# Hex3Cer 18:1;O2/20:0

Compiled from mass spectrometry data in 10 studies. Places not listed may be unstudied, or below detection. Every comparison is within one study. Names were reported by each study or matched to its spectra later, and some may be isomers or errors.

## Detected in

blood plasma (Homo sapiens): 3 studies
blood plasma (Mus musculus): 3 studies
subcutaneous adipose tissue (Homo sapiens): 1 study
visceral adipose tissue (Homo sapiens): 1 study
feces (Homo sapiens): 1 study
HT-1080 cells (Homo sapiens): 1 study
heart (Mus musculus): 1 study

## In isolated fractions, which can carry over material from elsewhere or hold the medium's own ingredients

kidney cortex, mitochondria (Rattus norvegicus): 1 study

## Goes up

LCT-MCT ketogenic diet vs control diet — plasma of mice bearing WM47 human melanoma xenografts — 2.1x (n=7)

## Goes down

streptozotocin-induced diabetes (16 weeks) vs non-diabetic vehicle — blood plasma of adult male FVB/NJ mice — 1.9x (n=6)